taf9 – SAGA complex/transcription factor TFIID complex subunit Taf9, Schizosaccharomyces pombe

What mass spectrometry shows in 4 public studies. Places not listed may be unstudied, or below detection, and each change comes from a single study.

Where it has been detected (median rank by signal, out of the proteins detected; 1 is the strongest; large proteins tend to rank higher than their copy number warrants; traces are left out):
cultured cells  no. 1500 of 3000 (2 studies, 1400 to 1600)

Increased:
phosphate-free medium for 24 h vs before starvation, in Schizosaccharomyces pombe whole-cell lysates: 1.4×

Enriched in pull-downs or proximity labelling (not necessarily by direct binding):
Ino80-3HA pull-down vs untagged control, in anti-HA pull-downs from fission yeast cells: quantified only in Ino80-HA bait (n=3)